Pseudomonas putida PP_2742 ((S)-ureidoglycine aminohydrolase cupin domain-containing protein) [Q88JA7]

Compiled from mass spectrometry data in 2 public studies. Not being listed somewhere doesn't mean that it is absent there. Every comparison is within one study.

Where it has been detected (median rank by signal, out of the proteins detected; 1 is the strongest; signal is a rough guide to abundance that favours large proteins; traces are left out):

- cultured cells; rank 2000 of 3700 (1 study)

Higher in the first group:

- Pseudomonas putida KT2440 engineered strain 2595; 24 h vs 8 h in deepwell plates: 14x (n=3)
- Pseudomonas putida KT2440 engineered strain 2595; 48 h vs 8 h in deepwell plates: 23x (n=3)